Bos taurus CTNNA1 (Catenin alpha-1)

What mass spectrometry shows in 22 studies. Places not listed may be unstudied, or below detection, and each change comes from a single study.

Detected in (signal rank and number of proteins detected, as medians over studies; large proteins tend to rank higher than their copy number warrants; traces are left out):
- rumen epithelium | #76 of 3000 (1 study)
- 4-6 cell embryo | #77 of 1600 (1 study)
- embryo | #79 of 1700 (1 study)
- 8-12 cell embryo | #100 of 1600 (1 study)
- blastocyst | #120 of 2200 (2 studies, 35 to 210)
- MDBK cells | #200 of 3100 (1 study)
- kidney | #280 of 5200 (1 study)
- MDBK cells (Bos taurus with Caprine alphaherpesvirus 1) | #220 of 3100 (1 study)
- testis | #330 of 4400 (1 study)
- arcuate nucleus | #330 of 4300 (1 study)
- anterior pituitary | #350 of 3800 (1 study)
- granulosa cells | #550 of 4100 (1 study)
- submandibular gland | #560 of 3100 (1 study)
- endometrial epithelial cells | #490 of 1700 (1 study)
- cumulus cells | #630 of 2100 (1 study)
- myoblasts | #990 of 4800 (1 study)
- oocytes | #420 of 840 (1 study)
- corpus luteum | #660 of 1700 (1 study)

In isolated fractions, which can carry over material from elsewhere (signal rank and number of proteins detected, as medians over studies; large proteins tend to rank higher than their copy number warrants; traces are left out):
- lens cortex, insoluble fraction | #110 of 1200 (1 study)
- uterine fluid, extracellular vesicles | #160 of 1600 (2 studies, 120 to 210)
- rod outer segments, membranes | #280 of 2900 (1 study)
- endometrium, decellularized extracellular matrix | #450 of 1900 (1 study)
- oviduct, decellularized extracellular matrix | #640 of 2500 (1 study)
- heart, mitochondria | #790 of 3500 (1 study)

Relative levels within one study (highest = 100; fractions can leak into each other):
- endometrium decellularized extracellular matrix 100, oviduct decellularized extracellular matrix 68, ovarian cortex decellularized extracellular matrix 57, ovarian medulla decellularized extracellular matrix 48

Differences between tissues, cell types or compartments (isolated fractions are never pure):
- outer cortex region 1 vs outer cortex region 2 [soluble fraction of lens cortex fiber cells from bovine lenses]: 2× higher (n=4)